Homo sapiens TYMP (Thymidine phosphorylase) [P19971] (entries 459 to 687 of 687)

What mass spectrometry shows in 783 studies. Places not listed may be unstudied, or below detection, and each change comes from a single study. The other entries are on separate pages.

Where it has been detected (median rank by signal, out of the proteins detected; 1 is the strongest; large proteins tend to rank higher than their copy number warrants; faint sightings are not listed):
  1321N1 cells — rank 5600 of 11000 (1 study)
  endothelial colony forming cells — rank 4900 of 8300 (1 study)
  JJN-3 cells — rank 5100 of 8400 (1 study)
  GAMG cells — rank 4500 of 6600 (1 study)
  HAP1 cells — rank 4900 of 7800 (4 studies, 3400 to 5500)
  Jurkat cells — rank 4800 of 7500 (1 study)
  induced pluripotent stem cells — rank 4800 of 7200 (1 study)
  HEK293 cells — rank 5400 of 9200 (3 studies, 2600 to 6300)
  liver endothelial cells — rank 5300 of 8400 (1 study)
  LS180 cells — rank 6200 of 11000 (1 study)

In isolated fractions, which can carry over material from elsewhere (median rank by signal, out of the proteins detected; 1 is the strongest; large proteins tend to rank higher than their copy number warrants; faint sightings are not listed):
  circulating angiogenic cells, culture medium — rank 88 of 1100 (1 study)
  monocyte-derived macrophages, culture medium — rank 82 of 930 (1 study)
  DOK cells, migrasomes — rank 160 of 2300 (1 study)
  bronchoalveolar lavage fluid, depleted of abundant proteins — rank 210 of 1700 (1 study)
  aortic valve, extracellular vesicles — rank 160 of 900 (1 study)
  breast adipose tissue, extracellular vesicles — rank 280 of 2300 (1 study)
  MCF10A cells, extracellular vesicles — rank 230 of 1300 (2 studies, 170 to 280)
  CD4+ T cells, extracellular vesicles — rank 200 of 1000 (1 study)
  blood plasma, depleted of abundant proteins — rank 300 of 2200 (3 studies, 98 to 560)
  neutrophils, cytosol — rank 260 of 1500 (1 study)
  platelets, secretome — rank 360 of 1900 (1 study)
  primary NK cells, extracellular vesicles — rank 350 of 1700 (1 study)
  lung, soluble fraction — rank 440 of 2300 (1 study)
  ascites, extracellular vesicles — rank 400 of 1600 (2 studies, 370 to 430)
  blood plasma, extracellular vesicles — rank 450 of 1900 (2 studies, 220 to 690)
  plasma cells, cell surface — rank 810 of 3500 (1 study)
  liver, low-speed pellet — rank 840 of 3600 (1 study)
  colorectal cancer organoids, culture medium — rank 900 of 3700 (1 study)
  LNCaP cells, extracellular vesicles — rank 980 of 3800 (1 study)
  engineered vascular tissue, soluble extract — rank 1800 of 8100 (1 study)
  engineered vascular tissue, ECM-enriched extract (guanidine) — rank 2100 of 7800 (1 study)

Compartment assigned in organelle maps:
  cytosol — U2OS cells, SGBS adipocytes, SGBS preadipocytes, THP-1 cells, A549 cells

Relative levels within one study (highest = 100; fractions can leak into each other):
  kidney cancer cell lines 100, autonomic ganglia cancer cell lines 72, breast cancer cell lines 53, pancreas cancer cell lines 50, down to endometrium cancer cell lines 9
  HCC70 cells 100, HCC1187 cells 95, SK-BR-3 cells 57, BT-549 cells 57, down to LCC2 cells 25
  HCC1143 cells 100, MDA-MB-157 cells 67, SUM149PT cells 55, HCC38 cells 45, down to T47D cells 17
  MDA-MB-453 cells 100, MDA-MB-231 cells 39, SUM185PE cells 35, BT-549 cells 31, down to HCC2157 cells 14
  Kupffer cells 100, hepatocytes 24, liver sinusoidal endothelial cells 7, hepatic stellate cells 3
  foreskin fibroblasts 100, induced pluripotent stem cells 20, embryoid bodies 18
  MDA-MB-415 cells 100, BT-20 cells 12, T47D cells 4, HCC1937 cells 1
  MM1 cells 100, SIG-M5 cells 59, OCI-AML3 cells 50, MOLM-13 cells 50, down to KG-1a cells 1
  RPMI-7951 cells 100, G-361 cells 45, SK-MEL-1 cells 13, A375 cells 13, down to SK-MEL-3 cells 7
  CCRF-SB cells 100, TALL-104 cells 79, COG-LL-356h cells 59, BE-13 cells 27, down to COG-LL-394h cells 1
  KYSE-270 cells 100, SU.86.86 cells 40, TT cells 32, COR-L24 cells 23
  CAL-33 cells 100, Jurkat cells 16, SK-N-AS cells 13, HEK293T cells 2
  SNU-387 cells 100, PLC/PRF/5 cells 24, HepG2 cells 8, HuH-1 cells 6, down to Hep3B cells 1
  NCI-H2030 cells 100, A431 cells 13, NCI-H1975 cells 12
  SW1990 cells 100, PANC-1 cells 33, HPAC cells 22, AsPC-1 cells 18, down to Panc 10.05 cells 16
  NCI-H1437 cells culture medium 100, NCI-H1975 cells culture medium 51, NCI-H23 cells culture medium 40
  CaOV3 cells 100, SK-OV-3 cells 4
  MCF10A cells 100, BT-549 cells 45, MDA-MB-231 cells 11

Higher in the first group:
  human A431 epidermoid carcinoma cells; gefitinib (48 h) vs untreated, both with control siRNA: 1.4-fold (n=3)
  human A549 cells; PR8 wild-type influenza A virus infection vs mock: 1.7-fold (n=6)
  human A549 cells; PR8 virus with NS1 F103/M106 infection vs mock: 1.6-fold (n=6)
  human A549 cells expressing doxycycline-induced V5-tagged proteins; IFNα (500 U/ml, 16 h) vs no IFNα, in V5-EGFP expressing cells: 10-fold (n=3)
  human A549 cells; influenza A virus infection (18 h) vs mock: 2.9-fold (n=3)
  human A549 lung carcinoma cells; cisplatin vs dimethylformamide vehicle: 1.5-fold (n=5)
  human A549 lung epithelial cells carrying an ISG15-promoter Renilla reporter (AIR cells); wild-type IFN-beta 1x vs mock: 2.1-fold (n=3)
  human A549 lung epithelial cells carrying an ISG15-promoter Renilla reporter (AIR cells); wild-type IFN-beta 10x vs mock: 4.4-fold (n=3)
  human A549 lung epithelial cells carrying an ISG15-promoter Renilla reporter (AIR cells); IFN-beta deltaS13 1x vs mock: 4.5-fold (n=3)
  human A549 lung epithelial cells carrying an ISG15-promoter Renilla reporter (AIR cells); IFN-beta deltaS13 10x vs mock: 5.9-fold (n=3)
  human A549 lung epithelial cells carrying an ISG15-promoter Renilla reporter (AIR cells); IFN-beta deltaS13 vs wild-type IFN-beta, both at 1x dose: 2-fold (n=3)
  primary human alveolar type 2 epithelial cells cultured in decellularized human lung slices (newly synthesized proteins); TGF-β1 (2 ng/ml, days 7-13) vs untreated, both at day 13: 5.6-fold (n=4)
  human stem cell-derived lung alveolar type II epithelial cells; nsp15 H235A EndoU mutant vs wild-type SARS-CoV-2 (72 h): 2.1-fold (n=3)
  human stem cell-derived lung alveolar type II epithelial cells; nsp15 K290A EndoU mutant vs wild-type SARS-CoV-2 (72 h): 2.7-fold (n=3)
  ascending colon biopsies from pediatric patients; Crohn's disease affected area vs control: 3.7-fold (n=32)
  ascending colon biopsies from pediatric patients; ulcerative colitis affected area vs control: 2.7-fold (n=30)
  ascending colon biopsies from pediatric patients; Crohn's disease affected area vs non-affected area: 2.1-fold (n=32)
  primary B cells isolated from human peripheral blood and cultured; EBV infection (2 days) vs uninfected: 2.4-fold (n=3)
  primary B cells isolated from human peripheral blood and cultured; EBV infection (4 days) vs uninfected: 1.7-fold (n=3)
  high-abundance-protein-depleted serum from adult humans; COVID-19 patients vs healthy controls: 1.5-fold (n=7)
  cultured human brain endothelial cells; interferon gamma vs untreated: 9.2-fold (n=3)
  surgically resected breast tissue from patients with triple-negative breast cancer; triple-negative breast tumor vs matched adjacent non-tumor tissue: 2.8-fold (n=9)
  human BxPC-3 pancreatic ductal adenocarcinoma cells; RS-35d (20 µM, 24 h) vs DMSO vehicle: 5.8-fold (n=3)
  human Calu-3 cells; SARS-CoV-2 infection (24 h) vs mock: 1.8-fold (n=3)
  human Calu-3 lung adenocarcinoma cells; ancestral SARS-CoV-2 (3 days) vs UV-inactivated ancestral virus: 2-fold (n=3)
  human Calu-3 lung adenocarcinoma cells; ancestral SARS-CoV-2 (3 days) vs not infected: 2.1-fold (n=3)
  human Calu-3 lung adenocarcinoma cells; alpha variant SARS-CoV-2 (3 days) vs not infected: 2.1-fold (n=3)
  human Calu-3 lung adenocarcinoma cells; ancestral SARS-CoV-2 (7 days) vs UV-inactivated ancestral virus: 2.9-fold (n=3); this study has 2 more such comparisons
  cultured human cardiac endothelial cells; interferon gamma vs untreated: 8.1-fold (n=3)
  engineered cardiac microtissues from human embryonic stem cell-derived cardiomyocytes and fibroblasts; hESC-macrophage engraftment vs no macrophages, day 3: 10-fold (n=7)
  engineered cardiac microtissues from human embryonic stem cell-derived cardiomyocytes and fibroblasts; hESC-macrophage engraftment vs no macrophages, day 14: 3.8-fold (n=9)
  human carotid artery tissue; atheromatous plaque vs healthy artery: quantified only in Atheroma (n=5)
  human carotid artery tissue; complicated lesion vs healthy artery: quantified only in Complicated lesion (n=5)
  chondrocytes freshly isolated from knee cartilage of people with osteoarthritis; high-grade (degraded) vs low-grade (intact) cartilage from the same patients: 1.4-fold (n=68)
  primary human CD4 T cells; 100 U interferon-beta vs vehicle at time point 7: 2.2-fold (n=4)
  primary human CD4 T cells; 1000 U interferon-beta vs vehicle at time point 7: 2.2-fold (n=4)
  chronically stimulated human primary CD8+ T cells expanded in culture; TWS119 (7 µmol/L) vs DMSO: 1.7-fold (n=3)
  primary chronic lymphocytic leukemia B cells from peripheral blood of patients, cultured ex vivo; 48 h after BCR stimulation vs before stimulation: 2.5-fold (n=6)
  formalin-fixed paraffin-embedded tissue from colorectal cancer patients; primary colorectal cancer tumour vs normal colon tissue: 2.2-fold (n=16)
  colon mucosa from surgical resections of humans; inflamed Crohn's disease vs non-IBD control: 2.4-fold (n=8)
  colorectal carcinoma tissue vs colorectal adenoma tissue; colorectal cancer vs adenoma: 2-fold (n=30)
  colorectal adenocarcinoma tissue of colorectal cancer patients vs colonic mucosa of colorectal cancer patients; colorectal adenocarcinoma vs matched benign colonic mucosa: 2.6-fold (n=15)
  secreted proteins in conditioned medium of cultured human cells; STM METTL3 inhibitor vs DMSO: 1.7-fold (n=4)
  embryoid bodies differentiated from human H9 embryonic stem cells vs human H9 embryonic stem cells; embryoid body differentiation vs undifferentiated stem cells: 1.5-fold (n=3)
  embryoid bodies differentiated from human HS980 embryonic stem cells vs human HS980 embryonic stem cells; embryoid body differentiation vs undifferentiated stem cells: 2-fold (n=3)
  pan-cytokeratin-positive keratinocytes laser-microdissected from FFPE skin biopsies of people; DRESS vs healthy skin: 5.3-fold (n=5)
  pan-cytokeratin-positive keratinocytes laser-microdissected from FFPE skin biopsies of people; toxic epidermal necrolysis vs healthy skin: 9.6-fold (n=5)
  esophageal biopsies from people; active eosinophilic esophagitis vs controls without active disease: 2.3-fold (n=15)
  esophageal epithelial biopsies from adults; eosinophilic esophagitis vs healthy control: 1.6-fold (n=10)
  human HaCaT keratinocyte cell line; conditioned medium from UVA-irradiated NHEK vs from non-irradiated NHEK: 3.6-fold (n=7)
  human HaCaT keratinocyte cell pellets; IL-1β vs vehicle control: 3.8-fold (n=5)
  human HCC827 lung adenocarcinoma cells; gefitinib-resistant HCC827/GR vs parental HCC827: 3.1-fold (n=3)
  human HCCLM3 hepatocellular carcinoma cells; TGFB1 (10 ng/mL, 48 h) vs untreated: 3.2-fold (n=3)
  human HCT116 cells with auxin-inducible degron-tagged UPF1; auxin-induced UPF1 depletion (24 h) vs DMSO: 1.6-fold (n=4)
  human HEK293T cells; chronic heat stress 39 °C for 4 days vs 37 °C, Hsp90α knockout: 3-fold (n=3)
  human HEK293T cells; chronic heat stress 39 °C for 4 days vs 37 °C, Hsp90β knockout: 3.2-fold (n=3)
  human HFF-1 foreskin fibroblasts; HCMV infection (48 h) vs mock, in wild-type cells: 7.1-fold (n=4)
  human HFF-1 foreskin fibroblasts; HCMV infection (72 h) vs mock, in wild-type cells: 5.3-fold (n=4)
  human HFF-1 foreskin fibroblasts; HCMV infection (48 h) vs mock, in ZAP knockout cells: 12-fold (n=4)
  human HFF-1 foreskin fibroblasts; HCMV infection (72 h) vs mock, in ZAP knockout cells: 9-fold (n=4)
  human HL-60 acute myeloid leukemia cells; venetoclax-azacitidine resistant subline vs parental: quantified only in resistant (n=4)
  human HL-60 clone 15 cells; sodium butyrate (0.5 mM, 5 days) vs undifferentiated: 2.7-fold (n=4)
  human HL-60 clone 15 cells; sodium butyrate plus IL-5 (5 days) vs undifferentiated: 2.7-fold (n=4)
  human HT29 colorectal cancer cells; PHD2 and GSTP1 double knockout vs control: 2.5-fold (n=3)
  cultured human umbilical vein endothelial cells; interferon gamma vs untreated: 6.2-fold (n=3)
  proliferative early-passage human IMR90 lung fibroblasts; serum starvation (0.01% FBS, 1 day) vs complete medium: 1.8-fold (n=3)
  infrarenal abdominal aorta tissue from human adults; aneurysm tissue without thrombus vs control aorta: 4.3-fold (n=5)
  laser-microdissected inner epidermis (excluding stratum corneum) of human skin biopsies; lesional vs non-lesional skin of psoriasis patients: 6-fold (n=8)
  laser-microdissected inner epidermis (excluding stratum corneum) of human skin biopsies; lesional psoriasis skin vs healthy control skin: 14-fold (n=8)
  intestinal biopsies (ileum or colon) from newly diagnosed, treatment-naive patients and healthy controls; Crohn's disease vs healthy control: 2-fold (n=67)
  small extracellular vesicles from the supernatant of human iPSC-derived astrocytes; TNFα and IL-1β stimulation (7 days) vs unstimulated: quantified only in TNFα+IL-1β D7 (n=5)
  small extracellular vesicles from the supernatant of human iPSC-derived astrocytes; TNFα and IL-1β stimulation (14 days) vs unstimulated: quantified only in TNFα+IL-1β D14 (n=5)
  human induced pluripotent stem cells differentiated into keratinocytes in culture; passage 0 vs day 17 of differentiation: 2.5-fold (n=5)
  macrophages differentiated from human induced pluripotent stem cells; IFNγ plus LPS (48 h) vs untreated: 4.9-fold (n=3)
  macrophages differentiated from human induced pluripotent stem cells; IFNγ plus LPS vs IL-4 (48 h): 6-fold (n=3)
  human Ff-I01 iPSCs differentiated into hepatocyte-like cells in 2D culture; day 4 of differentiation vs day 0 iPSCs: 4.2-fold (n=2)
  human Ff-I01 iPSCs differentiated into hepatocyte-like cells in 2D culture; day 17 of differentiation vs day 0 iPSCs: 4.9-fold (n=2)
  human Ff-I01 iPSCs differentiated into hepatocyte-like cells in 2D culture; day 21 of differentiation vs day 0 iPSCs: 8.5-fold (n=3)
  human jejunal enteroids derived from adult stem cells; basal-out suspension culture vs Matrigel culture, both in differentiation medium for 6 days: 29-fold (n=4)
  human jejunal enteroids derived from adult stem cells; apical-out suspension culture vs Matrigel culture, both in differentiation medium for 6 days: 40-fold (n=4)
  human JeKo-1 mantle cell lymphoma cells with CRISPR activation; RNF19B activation vs non-targeting control, both after CTL019 CAR-T cells: 1.5-fold (n=3)
  human JeKo-1 mantle cell lymphoma cells with CRISPR activation; CTL019 CAR-T cells (3 days) vs no CAR-T cells, non-targeting control: 10-fold (n=3)
  human JMSU1 bladder cancer cells; erdafitinib-resistant vs parental: 2.1-fold (n=3)
  RIPA-soluble protein fraction of human liver tissue; severe alcohol-related hepatitis vs healthy liver: 1.9-fold (n=11)
  RIPA-soluble protein fraction of human liver tissue; severe alcohol-related hepatitis vs alcohol-related cirrhosis: 1.7-fold (n=12)
  RIPA-insoluble protein fraction of human liver tissue; severe alcohol-related hepatitis vs healthy liver: 1.6-fold (n=11)
  human LNCaP cells grown in charcoal-stripped serum medium; 10 nM R1881 vs ethanol vehicle: 4-fold (n=3)
  surgically resected lung tissue from lung adenocarcinoma patients; lung adenocarcinoma vs matched adjacent normal lung: 1.9-fold (n=22)
  lung tissue of non-small cell lung cancer patients; lung tumor vs normal tumor-adjacent tissue: 1.5-fold (n=25)
  monocyte-derived myeloid cells from healthy human blood donors vs monocytes from healthy human blood donors; M1 macrophages vs monocytes: 2.5-fold (n=3)
  human MCF10A cells; TGF-β1 (10 days) vs untreated: 1.7-fold (n=2)
  human MCF7 breast cancer cells; long-term estrogen-deprived (LTED) vs parental, both serum-starved and unstimulated: quantified only in LTED 0 min (n=3)
  human MCF7 breast cancer cells; long-term estrogen-deprived (LTED) cells in their own estrogen-free medium vs parental cells in normal medium: quantified only in LTED (n=3)
  human MCF7 breast cancer cells; long-term estrogen deprivation vs parental regular medium: 26-fold (n=3)
  extracellular vesicles secreted by human MOLM-14 acute myeloid leukemia cells; 100 nM crenolanib vs DMSO control: 1.6-fold (n=3)
  extracellular vesicles secreted by human MOLM-14 acute myeloid leukemia cells; 10 nM crenolanib plus 50 nM HPI-1 vs DMSO control: 1.3-fold (n=3)
  in vitro polarized macrophages derived from blood monocytes of healthy donors; M1 polarization (LPS + IFN-gamma) vs M2 polarization (IL-4 + IL-13): 1.6-fold (n=3)
  primary human myotubes differentiated in culture from skeletal muscle myoblasts in serum-free medium; day 10 vs day 1 of differentiation, without IGF1: 1.5-fold (n=4)
  primary human nasal epithelial cells differentiated at air-liquid interface; SARS-CoV-2 infection (72 h) vs mock infection: 1.7-fold (n=6)
  human NCI-H1944 lung adenocarcinoma cells; IFN-γ (48 h) vs no IFN-γ, both with negative control siRNA: 1.5-fold (n=3)
  human NCI-H1944 lung adenocarcinoma cells; IFN-γ (48 h) vs no IFN-γ, both with PTP4A1 siRNA: 1.7-fold (n=3)
  human N/TERT keratinocytes grown on fibronectin-coated dishes for 96 h; HPV8 E7 expression vs empty vector: 6.1-fold (n=6)
  human P12-ICHIKAWA T-cell acute lymphoblastic leukemia cells; triciribine (6 h) vs DMSO (6 h): 1.6-fold (n=4)
  human P12-ICHIKAWA T-cell acute lymphoblastic leukemia cells; triciribine (24 h) vs DMSO (24 h): 1.5-fold (n=4)
  human PANC-1 pancreatic cancer cells; RMC-7977 (168 h) vs DMSO: 1.6-fold (n=3)
  formalin-fixed paraffin-embedded pancreas tissue from people; acinar cell carcinoma vs normal: 3.6-fold (n=9)
  formalin-fixed paraffin-embedded pancreas tissue from people; pancreatoblastoma vs normal: 3.3-fold (n=9)
  formalin-fixed paraffin-embedded pancreas tissue from people; pancreatic ductal adenocarcinoma vs normal: 16-fold (n=9)
  human PC3 prostate cancer cells vs human RWPE-1 benign prostate epithelial cells; PC3 prostate cancer cells vs benign RWPE-1 cells, both in MEM: 1.6-fold (n=3)
  human PC3 cells; compound T (48 h) vs DMSO: 1.5-fold (n=3)
  human SK-HEP-1 hepatocellular carcinoma cells; 3D culture vs 2D culture: 1.8-fold (n=4)
  skin biopsies of human volunteers and psoriasis patients; lesional vs normally looking skin of psoriasis patients: 6.1-fold (n=5)
  full-thickness skin biopsies from leg wounds of healthy older adults; 7 days after wounding vs 1 day after wounding: 1.7-fold (n=14)
  human SKOV3-IP1 ovarian cancer cells; 500 nM decitabine vs untreated: 5.7-fold (n=3)
  human SNU-C5 colorectal cancer cells; IFNγ priming vs no priming, both infected with EPEC-0 for 2 h: 1.8-fold (n=2)
  human SNU-C5 colorectal cancer cells; IFNγ priming vs no priming, both infected with EPEC-1 for 2 h: 2-fold (n=2)
  sputum of adults and adolescents; primary ciliary dyskinesia vs cystic fibrosis before therapy: 1.6-fold (n=29)
  syncytiotrophoblasts differentiated in culture from human trophoblast stem cells; BAP1 overexpression vs control, after syncytiotrophoblast differentiation: 2.2-fold (n=3)
  post-mortem middle temporal lobe grey matter from human donors; late-onset Alzheimer's disease vs age-matched cognitively unimpaired older controls: 1.9-fold (n=31)
  human THP-1 monocytic cells; LPS (100 ng/ml, 24 h) vs untreated: 2.3-fold (n=3)
  human THP-1 monocytic cells; interferon alpha (10 ng/mL, 16 h) vs untreated: 1.4-fold (n=3)
  human THP-1 monocytic cells; 40 nM bis-HTE-dd-cGAMP for 18 h vs untreated: 1.8-fold (n=4)
  PMA-differentiated human THP-1 macrophages; LPS + IFNγ (48 h) vs PBS control: 4.2-fold (n=4)
  PMA-differentiated human THP-1 macrophages vs human THP-1 cells; PMA-differentiated M0 macrophages vs undifferentiated THP-1 monocytes: 7.3-fold (n=3)
  PMA-differentiated human THP-1 macrophages; M1-like polarization (IFN-gamma + LPS) vs M0 macrophages: 2.2-fold (n=3)
  trophoblast organoids derived from human trophoblast stem cells; BAP1 overexpression vs control: 3-fold (n=3)
  tumour interstitial fluid from human skin tumour biopsies; squamous cell carcinoma vs basal cell carcinoma: 4.4-fold (n=7)
  human U937 promonocytic cells; prostratin vs untreated: 1.4-fold (n=3)
  urothelial bladder cancer tissue from patients; stage T1 grade 2-3 vs stage Ta grade 1 tumours: 2.3-fold (n=6)
  urothelial bladder cancer tissue from patients; stage T2-T3 grade 3 vs stage Ta grade 1 tumours: 3.9-fold (n=6)
  tissue-engineered human veins; reconditioning with whole blood vs decellularized: 3.1-fold (n=15)

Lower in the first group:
  human A1847 ovarian cancer cells; thalidomide-degrader-resistant vs parental: 1.7-fold (n=4)
  human BT-549 breast cancer cells vs human MCF-10A breast epithelial cells; BT-549 triple-negative breast cancer cells vs non-tumorigenic MCF-10A cells: 2.1-fold (n=9)
  human C3A hepatocellular carcinoma cells; 3D culture vs 2D culture: 1.8-fold (n=3)
  cultured human cells; FBL knockdown vs scrambled control, 48 h: 1.6-fold (n=3)
  primary normal human epidermal keratinocytes (NHEK) expanded in culture; UVA irradiation (7 days) vs unirradiated: 1.6-fold (n=3)
  human HCT116 colorectal cancer cells; BRG1 knockout after 8 months vs early time point: 1.6-fold (n=2)
  human IMR90 lung fibroblasts; replicative senescence vs proliferative cells: 1.5-fold (n=4)
  human induced pluripotent stem cells 201B7 vs human dermal fibroblasts HDF1388 in culture; iPSC 201B7 vs parental dermal fibroblasts: quantified only in Fibroblasts (n=3)
  airway cells laser-microdissected from human lung tissue sections; fibrotic uninvolved airways vs non-fibrotic control airways: 1.8-fold (n=6)
  FACS-sorted green-labelled human M1B26 cells (transformed MCF10A derivative) vs FACS-sorted red-labelled human MCF10A breast epithelial cells; transformed M1B26 cells vs MCF10A cells: 3.1-fold (n=5)
  human macrophages cultured on type I collagen; M2a vs M1 polarization, both in 2D culture: 2.3-fold (n=2)
  human MDA-MB-231 breast cancer cells vs human MCF-10A breast epithelial cells; MDA-MB-231 triple-negative breast cancer cells vs non-tumorigenic MCF-10A cells: 9.1-fold (n=9)
  primary human myotubes differentiated in culture from skeletal muscle myoblasts in serum-free medium; IGF1 supplementation vs none, day 8 of differentiation: 2.4-fold (n=4)
  human PSN1 pancreatic cancer cells; JNJ-64619178 plus indisulam (96 h) vs DMSO: 2.6-fold (n=8)
  human RWPE-1 benign prostate epithelial cells; KSFM vs MEM culture medium in RWPE-1 cells: 1.5-fold (n=3)
  formalin-fixed paraffin-embedded soft tissue sarcoma tumours from patients; leiomyosarcoma vs undifferentiated pleomorphic sarcoma: 3.2-fold (n=10)
  formalin-fixed paraffin-embedded soft tissue sarcoma tumours from patients; synovial sarcoma vs undifferentiated pleomorphic sarcoma: 5.1-fold (n=8)
  sonicate fluid from arthroplasty components removed at revision surgery from people; periprosthetic joint infection vs non-infectious arthroplasty failure: 1.8-fold (n=24)
  human SUM159 breast cancer cells; MZ1-resistant vs parental: 250-fold (n=4)
  human SW620 colorectal adenocarcinoma cells; Pladienolide B (1.5 nM, 48 h) vs untreated: 2-fold (n=3)
  PMA-differentiated human THP-1 macrophages; fucoidan (50 µg/ml) vs no fucoidan, both M1-like polarized: 1.6-fold (n=3)
  human U1 promonocytic cells latently infected with HIV-1; DON vs untreated: 1.4-fold (n=3)
  human U1 promonocytic cells latently infected with HIV-1; DON plus prostratin vs untreated: 1.3-fold (n=3)

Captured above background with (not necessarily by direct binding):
  anti-FLAG pull-downs from human 293 cells transfected with FLAG-AK2 vs anti-FLAG pull-downs from human 293 cells transfected with empty vector; FLAG-AK2 pull-down vs empty vector pull-down, both SDA crosslinked in cells: 5.7-fold (n=3)

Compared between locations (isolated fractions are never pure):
  Homo sapiens A549 cells; late vs early endosomes, infected without amphotericin B: 1.9-fold higher (n=3)
  Homo sapiens; primary adipocytes vs stromal vascular fraction: 2-fold lower (n=7)
  Homo sapiens ascites; EV-rich SEC fraction vs bulk protein SEC fraction: 8.7-fold higher (n=12)
  archival FFPE triple-negative breast cancer tissue, laser-microdissected cellular neighborhoods; immune-enriched vs tumor-enriched cellular neighborhood: 4.2-fold higher (n=4)
  Homo sapiens CD4+ T cells; nucleus vs cytosol, resting cells: 3.1-fold lower (n=3)
  Homo sapiens CD4+ T cells; membrane/organelle fraction vs cytosol, resting cells: 3-fold lower (n=3)
  laser-capture microdissected formalin-fixed lung tissue from humans; fibroblastic foci vs IPF alveoli: 2.9-fold lower (n=12)
  Homo sapiens; fibroblasts vs iPSCs: 3.4-fold higher (n=3)
  Homo sapiens; tumor cell regions vs cancer-associated fibroblast regions: 1.6-fold lower (n=3)
  Homo sapiens; immortalized HCMEC/D3 cells vs primary HBMVEC: 10-fold higher (n=3)
  Homo sapiens; hepatic stellate cells vs hepatocytes: 8.4-fold lower (n=3)
  Homo sapiens; HepG2 cells vs PH5CH hepatocytes: 2.9-fold higher (n=3)
  Homo sapiens iPSC-derived cortical neurons; neurites vs somata, wild-type ZNF804A: 15-fold lower (n=5)
  Homo sapiens; liver sinusoidal endothelial cells vs hepatocytes: 3.5-fold lower (n=3)
  Homo sapiens; low-density vs normal-density neutrophils, both from G-CSF-treated donors: 6.3-fold lower (n=6)
  Homo sapiens; monocytes vs CD8+ T cells: 19-fold higher (n=4)
  Homo sapiens; ductal organoids vs exocrine tissue: quantified only in Exocrine tissue (n=2)
  Homo sapiens; stroma vs tumor epithelium: 2.1-fold higher (n=15)
  Homo sapiens; regulatory T cells vs conventional CD4+ T cells: 3.1-fold higher (n=3)
  Homo sapiens; SCC-25 cells vs HSC-6 cells: 35-fold higher (n=3)
  Homo sapiens; fibroblast-like synoviocytes vs mesenchymal stromal cells: 2.2-fold higher (n=5)
  Homo sapiens; visceral vs subcutaneous adipose tissue: 2.4-fold lower (n=32)

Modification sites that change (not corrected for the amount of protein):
  S23 phosphorylation (P19971): mononuclear cells from acute myeloid leukemia patient blood, snap-frozen; overnight delay vs direct processing, both snap-frozen: 2.4-fold higher (n=2)